# scamp2 (Secretory carrier-associated membrane protein), Xenopus tropicalis

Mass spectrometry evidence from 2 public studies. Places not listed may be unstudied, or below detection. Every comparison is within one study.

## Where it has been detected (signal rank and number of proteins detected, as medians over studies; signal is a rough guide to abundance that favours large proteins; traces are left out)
- toe tip with claw: #1100 of 2100 (1 study)
- embryo: #1200 of 1900 (1 study)

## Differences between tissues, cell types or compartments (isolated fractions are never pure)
- Xenopus tropicalis | clawed inner toe tips vs back skin | quantified only in clawed toe (n=3)